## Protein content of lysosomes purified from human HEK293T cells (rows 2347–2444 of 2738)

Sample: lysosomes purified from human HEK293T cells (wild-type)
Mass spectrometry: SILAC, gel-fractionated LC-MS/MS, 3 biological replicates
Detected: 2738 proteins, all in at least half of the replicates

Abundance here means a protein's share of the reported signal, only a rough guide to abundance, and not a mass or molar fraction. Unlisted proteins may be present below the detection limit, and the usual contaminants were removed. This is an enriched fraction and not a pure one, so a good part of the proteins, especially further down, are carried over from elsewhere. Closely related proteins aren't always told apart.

{"gene": "POLD1", "name": "DNA polymerase delta catalytic subunit", "amount (ppm)": 6.9, "detected in": "2/3", "annotated in": "nucleus"}
{"gene": "MYORG", "name": "Myogenesis-regulating glycosidase", "amount (ppm)": 6.9, "detected in": "2/3", "annotated in": "nucleus and endoplasmic reticulum"}
{"gene": "SAR1B", "name": "Small COPII coat GTPase SAR1B", "amount (ppm)": 6.9, "detected in": "3/3", "annotated in": "endoplasmic reticulum and Golgi"}
{"gene": "FNDC3A", "name": "Fibronectin type-III domain-containing protein 3A", "amount (ppm)": 6.8, "detected in": "3/3", "annotated in": "Golgi"}
{"gene": "TSC2", "name": "Tuberin", "amount (ppm)": 6.8, "detected in": "3/3", "annotated in": "lysosome and cytoplasm"}
{"gene": "BAG6", "name": "Large proline-rich protein BAG6", "amount (ppm)": 6.8, "detected in": "3/3", "annotated in": "cytoplasm and cytosol"}
{"gene": "SMARCD2", "name": "SWI/SNF-related matrix-associated actin-dependent regulator of chromatin subfamily D member 2", "amount (ppm)": 6.8, "detected in": "3/3", "annotated in": "nucleus"}
{"gene": "TMEM87A", "name": "Transmembrane protein 87A", "amount (ppm)": 6.8, "detected in": "3/3", "annotated in": "cell membrane and Golgi"}
{"gene": "VPS25", "name": "Vacuolar protein-sorting-associated protein 25", "amount (ppm)": 6.8, "detected in": "2/3", "annotated in": "cytoplasm and endosome membrane"}
{"gene": "SNF8", "name": "Vacuolar-sorting protein SNF8", "amount (ppm)": 6.7, "detected in": "2/3", "annotated in": "cytoplasm and endosome membrane"}
{"gene": "KIF7", "name": "Kinesin-like protein KIF7", "amount (ppm)": 6.7, "detected in": "3/3", "annotated in": "cell projection and cilium"}
{"gene": "CHPT1", "name": "Cholinephosphotransferase 1", "amount (ppm)": 6.7, "detected in": "3/3", "annotated in": "Golgi"}
{"gene": "CEP290", "name": "Centrosomal protein of 290 kDa", "amount (ppm)": 6.7, "detected in": "3/3", "annotated in": "cytoplasm and cytoskeleton"}
{"gene": "PSME1", "name": "Proteasome activator complex subunit 1", "amount (ppm)": 6.7, "detected in": "3/3", "annotated in": ""}
{"gene": "ENPP1", "name": "Ectonucleotide pyrophosphatase/phosphodiesterase family member 1", "amount (ppm)": 6.6, "detected in": "2/3", "annotated in": "cell membrane and basolateral cell membrane"}
{"gene": "PGLS", "name": "6-phosphogluconolactonase", "amount (ppm)": 6.6, "detected in": "2/3", "annotated in": "cytoplasm"}
{"gene": "MARK3", "name": "MAP/microtubule affinity-regulating kinase 3", "amount (ppm)": 6.5, "detected in": "2/3", "annotated in": "cell membrane and cell projection"}
{"gene": "SEL1L", "name": "Protein sel-1 homolog 1", "amount (ppm)": 6.5, "detected in": "3/3", "annotated in": "endoplasmic reticulum"}
{"gene": "SNX1", "name": "Sorting nexin-1", "amount (ppm)": 6.5, "detected in": "3/3", "annotated in": "endosome membrane and Golgi"}
{"gene": "CDS2", "name": "Phosphatidate cytidylyltransferase 2", "amount (ppm)": 6.5, "detected in": "3/3", "annotated in": "endoplasmic reticulum"}
{"gene": "MRPL28", "name": "Large ribosomal subunit protein bL28m", "amount (ppm)": 6.5, "detected in": "3/3", "annotated in": "mitochondrion"}
{"gene": "ELAC2", "name": "Zinc phosphodiesterase ELAC protein 2", "amount (ppm)": 6.5, "detected in": "2/3", "annotated in": "mitochondrion and nucleus"}
{"gene": "QDPR", "name": "Dihydropteridine reductase", "amount (ppm)": 6.5, "detected in": "3/3", "annotated in": ""}
{"gene": "AHCTF1", "name": "Protein ELYS", "amount (ppm)": 6.4, "detected in": "3/3", "annotated in": "cytoplasm and nucleus"}
{"gene": "EPB41L5", "name": "Band 4.1-like protein 5", "amount (ppm)": 6.4, "detected in": "3/3", "annotated in": "cytoplasm and cell junction"}
{"gene": "BAZ1A", "name": "Bromodomain adjacent to zinc finger domain protein 1A", "amount (ppm)": 6.4, "detected in": "3/3", "annotated in": "nucleus"}
{"gene": "ERO1B", "name": "ERO1-like protein beta", "amount (ppm)": 6.4, "detected in": "3/3", "annotated in": "endoplasmic reticulum"}
{"gene": "CPT1A", "name": "Carnitine O-palmitoyltransferase 1, liver isoform", "amount (ppm)": 6.4, "detected in": "3/3", "annotated in": "mitochondrion"}
{"gene": "POLRMT", "name": "DNA-directed RNA polymerase, mitochondrial", "amount (ppm)": 6.4, "detected in": "3/3", "annotated in": "mitochondrion"}
{"gene": "EFR3B", "name": "Protein EFR3 homolog B", "amount (ppm)": 6.4, "detected in": "2/3", "annotated in": "cell membrane and cytoplasm"}
{"gene": "HAX1", "name": "HCLS1-associated protein X-1", "amount (ppm)": 6.3, "detected in": "2/3", "annotated in": "mitochondrion and endoplasmic reticulum"}
{"gene": "BIRC6", "name": "Dual E2 ubiquitin-conjugating enzyme/E3 ubiquitin-protein ligase BIRC6", "amount (ppm)": 6.3, "detected in": "3/3", "annotated in": "Golgi and endosome"}
{"gene": "ORC4", "name": "Origin recognition complex subunit 4", "amount (ppm)": 6.3, "detected in": "3/3", "annotated in": "nucleus"}
{"gene": "EXOC7", "name": "Exocyst complex component 7", "amount (ppm)": 6.3, "detected in": "2/3", "annotated in": "cytoplasm and cytosol"}
{"gene": "MCTS1", "name": "Malignant T-cell-amplified sequence 1", "amount (ppm)": 6.3, "detected in": "3/3", "annotated in": "cytoplasm"}
{"gene": "SEC23IP", "name": "SEC23-interacting protein", "amount (ppm)": 6.3, "detected in": "3/3", "annotated in": "cytoplasmic vesicle and copii-coated vesicle membrane"}
{"gene": "REPIN1", "name": "DNA-binding protein REPIN1", "amount (ppm)": 6.2, "detected in": "3/3", "annotated in": "nucleus and cytoplasm"}
{"gene": "SHC1", "name": "SHC-transforming protein 1", "amount (ppm)": 6.2, "detected in": "2/3", "annotated in": "cytoplasm and cell junction"}
{"gene": "SYS1", "name": "Protein SYS1 homolog", "amount (ppm)": 6.1, "detected in": "2/3", "annotated in": "Golgi"}
{"gene": "ADCY6", "name": "Adenylate cyclase type 6", "amount (ppm)": 6.1, "detected in": "3/3", "annotated in": "cell membrane and cell projection"}
{"gene": "ENTREP3", "name": "Protein ENTREP3", "amount (ppm)": 6.1, "detected in": "3/3", "annotated in": "membrane"}
{"gene": "GLB1L2", "name": "Beta-galactosidase-1-like protein 2", "amount (ppm)": 6, "detected in": "3/3", "annotated in": "secreted"}
{"gene": "HEATR5B", "name": "HEAT repeat-containing protein 5B", "amount (ppm)": 6, "detected in": "3/3", "annotated in": "cytoplasm and perinuclear region"}
{"gene": "SMURF2", "name": "E3 ubiquitin-protein ligase SMURF2", "amount (ppm)": 6, "detected in": "2/3", "annotated in": "nucleus and cytoplasm"}
{"gene": "KIF20B", "name": "Kinesin-like protein KIF20B", "amount (ppm)": 6, "detected in": "3/3", "annotated in": "nucleus and cytoplasm"}
{"gene": "MFSD11", "name": "UNC93-like protein MFSD11", "amount (ppm)": 6, "detected in": "3/3", "annotated in": "membrane"}
{"gene": "WFS1", "name": "Wolframin", "amount (ppm)": 6, "detected in": "2/3", "annotated in": "endoplasmic reticulum and cytoplasmic vesicle"}
{"gene": "TC2N", "name": "Tandem C2 domains nuclear protein", "amount (ppm)": 6, "detected in": "3/3", "annotated in": "nucleus"}
{"gene": "POLR2A", "name": "DNA-directed RNA polymerase II subunit RPB1", "amount (ppm)": 5.9, "detected in": "3/3", "annotated in": "nucleus and cytoplasm"}
{"gene": "PPP2R1B", "name": "Serine/threonine-protein phosphatase 2A 65 kDa regulatory subunit A beta isoform", "amount (ppm)": 5.9, "detected in": "2/3", "annotated in": ""}
{"gene": "KPNA6", "name": "Importin subunit alpha-7", "amount (ppm)": 5.8, "detected in": "2/3", "annotated in": ""}
{"gene": "XPO5", "name": "Exportin-5", "amount (ppm)": 5.8, "detected in": "3/3", "annotated in": "nucleus and cytoplasm"}
{"gene": "FGFR3", "name": "Fibroblast growth factor receptor 3", "amount (ppm)": 5.8, "detected in": "3/3", "annotated in": "cell membrane and cytoplasmic vesicle"}
{"gene": "H1-0", "name": "Histone H1.0", "amount (ppm)": 5.8, "detected in": "3/3", "annotated in": "nucleus and chromosome"}
{"gene": "NASP", "name": "Nuclear autoantigenic sperm protein", "amount (ppm)": 5.8, "detected in": "3/3", "annotated in": "cytoplasm and nucleus"}
{"gene": "PKN1", "name": "Serine/threonine-protein kinase N1", "amount (ppm)": 5.8, "detected in": "3/3", "annotated in": "cytoplasm and nucleus"}
{"gene": "CLUH", "name": "Clustered mitochondria protein homolog", "amount (ppm)": 5.8, "detected in": "3/3", "annotated in": "cytoplasm and cytoplasmic granule"}
{"gene": "VPS13B", "name": "Intermembrane lipid transfer protein VPS13B", "amount (ppm)": 5.7, "detected in": "3/3", "annotated in": "recycling endosome membrane and cytoplasmic vesicle"}
{"gene": "CDC42", "name": "Cell division control protein 42 homolog", "amount (ppm)": 5.7, "detected in": "2/3", "annotated in": "cell membrane and cytoplasm"}
{"gene": "TMEM132A", "name": "Transmembrane protein 132A", "amount (ppm)": 5.7, "detected in": "2/3", "annotated in": "Golgi and endoplasmic reticulum"}
{"gene": "WDR7", "name": "WD repeat-containing protein 7", "amount (ppm)": 5.7, "detected in": "3/3", "annotated in": ""}
{"gene": "TRIM59", "name": "Tripartite motif-containing protein 59", "amount (ppm)": 5.7, "detected in": "2/3", "annotated in": "endoplasmic reticulum"}
{"gene": "JPT2", "name": "Jupiter microtubule associated homolog 2", "amount (ppm)": 5.7, "detected in": "2/3", "annotated in": "cytoplasm and nucleus"}
{"gene": "DESI2", "name": "Deubiquitinase DESI2", "amount (ppm)": 5.7, "detected in": "2/3", "annotated in": "cytoplasm"}
{"gene": "EHBP1", "name": "EH domain-binding protein 1", "amount (ppm)": 5.6, "detected in": "3/3", "annotated in": "cytoplasm and membrane"}
{"gene": "FANCI", "name": "Fanconi anemia group I protein", "amount (ppm)": 5.6, "detected in": "2/3", "annotated in": "nucleus and cytoplasm"}
{"gene": "TPP2", "name": "Tripeptidyl-peptidase 2", "amount (ppm)": 5.6, "detected in": "2/3", "annotated in": "cytoplasm and nucleus"}
{"gene": "ASCC3", "name": "Activating signal cointegrator 1 complex subunit 3", "amount (ppm)": 5.6, "detected in": "3/3", "annotated in": "nucleus and cytoplasm"}
{"gene": "LRBA", "name": "Lipopolysaccharide-responsive and beige-like anchor protein", "amount (ppm)": 5.6, "detected in": "3/3", "annotated in": "cell membrane and endoplasmic reticulum"}
{"gene": "CPSF6", "name": "Cleavage and polyadenylation specificity factor subunit 6", "amount (ppm)": 5.6, "detected in": "3/3", "annotated in": "nucleus and nucleoplasm"}
{"gene": "EFR3A", "name": "Protein EFR3 homolog A", "amount (ppm)": 5.6, "detected in": "2/3", "annotated in": "cell membrane and cytoplasm"}
{"gene": "USP7", "name": "Ubiquitin carboxyl-terminal hydrolase 7", "amount (ppm)": 5.5, "detected in": "3/3", "annotated in": "nucleus and cytoplasm"}
{"gene": "KLC2", "name": "Kinesin light chain 2", "amount (ppm)": 5.5, "detected in": "3/3", "annotated in": "cytoplasm and cytoskeleton"}
{"gene": "ATP11B", "name": "Phospholipid-transporting ATPase IF", "amount (ppm)": 5.5, "detected in": "3/3", "annotated in": "recycling endosome membrane and early endosome"}
{"gene": "TST", "name": "Thiosulfate sulfurtransferase", "amount (ppm)": 5.5, "detected in": "3/3", "annotated in": "mitochondrion"}
{"gene": "ZFYVE16", "name": "Zinc finger FYVE domain-containing protein 16", "amount (ppm)": 5.5, "detected in": "3/3", "annotated in": "cytoplasm and early endosome membrane"}
{"gene": "TFCP2", "name": "Alpha-globin transcription factor CP2", "amount (ppm)": 5.5, "detected in": "2/3", "annotated in": "nucleus"}
{"gene": "AGL", "name": "Glycogen debranching enzyme", "amount (ppm)": 5.5, "detected in": "3/3", "annotated in": "cytoplasm"}
{"gene": "NCDN", "name": "Neurochondrin", "amount (ppm)": 5.5, "detected in": "3/3", "annotated in": "cytoplasm and cytosol"}
{"gene": "TP53BP2", "name": "Apoptosis-stimulating of p53 protein 2", "amount (ppm)": 5.4, "detected in": "3/3", "annotated in": "cytoplasm and perinuclear region"}
{"gene": "LRRC8C", "name": "Volume-regulated anion channel subunit LRRC8C", "amount (ppm)": 5.4, "detected in": "2/3", "annotated in": "cell membrane and endoplasmic reticulum"}
{"gene": "LEPR", "name": "Leptin receptor", "amount (ppm)": 5.4, "detected in": "3/3", "annotated in": "cell membrane and basolateral cell membrane"}
{"gene": "P3H3", "name": "Prolyl 3-hydroxylase 3", "amount (ppm)": 5.4, "detected in": "2/3", "annotated in": "endoplasmic reticulum"}
{"gene": "TELO2", "name": "Telomere length regulation protein TEL2 homolog", "amount (ppm)": 5.3, "detected in": "3/3", "annotated in": "cytoplasm and membrane"}
{"gene": "C2CD5", "name": "C2 domain-containing protein 5", "amount (ppm)": 5.3, "detected in": "3/3", "annotated in": "cytoplasmic vesicle membrane and cytoplasm"}
{"gene": "ABCB10", "name": "ATP-binding cassette sub-family B member 10, mitochondrial", "amount (ppm)": 5.3, "detected in": "3/3", "annotated in": "mitochondrion"}
{"gene": "LAMA1", "name": "Laminin subunit alpha-1", "amount (ppm)": 5.3, "detected in": "3/3", "annotated in": "secreted and extracellular space"}
{"gene": "CEP170", "name": "Centrosomal protein of 170 kDa", "amount (ppm)": 5.3, "detected in": "3/3", "annotated in": "cytoplasm and cytoskeleton"}
{"gene": "SLC7A8", "name": "Large neutral amino acids transporter small subunit 2", "amount (ppm)": 5.3, "detected in": "2/3", "annotated in": "cell membrane and basolateral cell membrane"}
{"gene": "BCR", "name": "Breakpoint cluster region protein", "amount (ppm)": 5.3, "detected in": "3/3", "annotated in": "postsynaptic density and cell projection"}
{"gene": "SMC6", "name": "Structural maintenance of chromosomes protein 6", "amount (ppm)": 5.2, "detected in": "2/3", "annotated in": "nucleus and chromosome"}
{"gene": "VPS13A", "name": "Intermembrane lipid transfer protein VPS13A", "amount (ppm)": 5.2, "detected in": "3/3", "annotated in": "mitochondrion and endoplasmic reticulum"}
{"gene": "TAOK1", "name": "Serine/threonine-protein kinase TAO1", "amount (ppm)": 5.2, "detected in": "3/3", "annotated in": "cytoplasm"}
{"gene": "NFS1", "name": "Cysteine desulfurase", "amount (ppm)": 5.2, "detected in": "2/3", "annotated in": "mitochondrion and cytoplasm"}
{"gene": "NHLRC2", "name": "NHL repeat-containing protein 2", "amount (ppm)": 5.2, "detected in": "3/3", "annotated in": "cytoplasm and cytosol"}
{"gene": "EXOC1", "name": "Exocyst complex component 1", "amount (ppm)": 5.2, "detected in": "3/3", "annotated in": "midbody and midbody ring"}
{"gene": "MPRIP", "name": "Myosin phosphatase Rho-interacting protein", "amount (ppm)": 5.2, "detected in": "3/3", "annotated in": "cytoplasm and cytoskeleton"}
{"gene": "PRKCD", "name": "Protein kinase C delta type", "amount (ppm)": 5.2, "detected in": "2/3", "annotated in": "cytoplasm and perinuclear region"}